# COX17 – Cytochrome c oxidase copper chaperone COX17 in Bos taurus [F6QD94]

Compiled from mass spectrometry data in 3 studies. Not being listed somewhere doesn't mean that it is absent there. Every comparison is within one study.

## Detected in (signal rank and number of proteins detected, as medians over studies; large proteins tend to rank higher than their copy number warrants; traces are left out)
vitreous humor | #370 of 1200 (1 study)

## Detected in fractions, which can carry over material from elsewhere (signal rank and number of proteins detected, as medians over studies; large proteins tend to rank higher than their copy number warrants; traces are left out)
heart, mitochondria | #940 of 3500 (1 study)

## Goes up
estrous cycle day 8-12 vs day 5-7, in corpus luteum of German Fleckvieh dairy cows: 2.2× (n=8)